Mus musculus Nacc2 Nucleus accumbens-associated protein 2

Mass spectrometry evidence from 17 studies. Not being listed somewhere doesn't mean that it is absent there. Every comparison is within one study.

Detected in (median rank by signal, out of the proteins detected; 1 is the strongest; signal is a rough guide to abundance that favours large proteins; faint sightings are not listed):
spinal cord neural stem cells  rank 3100 of 5400 (1 study)
cortical astrocytes  rank 3500 of 6500 (1 study)
kidney  rank 4200 of 9400 (2 studies, 3900 to 4500)
liver  rank 4900 of 11000 (1 study)
striatum  rank 3600 of 5100 (1 study)
astrocytes  rank 4200 of 6800 (2 studies, 3500 to 4800)
microglia  rank 4300 of 7200 (4 studies, 3100 to 5200)
forebrain  rank 4400 of 7600 (1 study)
brain  rank 4800 of 8600 (4 studies, 880 to 5400)
spinal cord  rank 4400 of 6900 (1 study)
glomeruli  rank 5400 of 9700 (1 study)

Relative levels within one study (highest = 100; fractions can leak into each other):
microglia 100, cultured microglia 10, BV-2 cells 2

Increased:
cold (5 °C) vs thermoneutral (30 °C), 3 weeks [subcutaneous white adipose tissue of male C57BL/6J mice]: 2x (n=5)

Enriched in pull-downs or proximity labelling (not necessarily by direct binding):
C15-TurboID proximity labeling vs 802-TurboID control [streptavidin pull-downs from mouse cells expressing ectromelia virus C15 protein constructs]: 2.5x (n=5)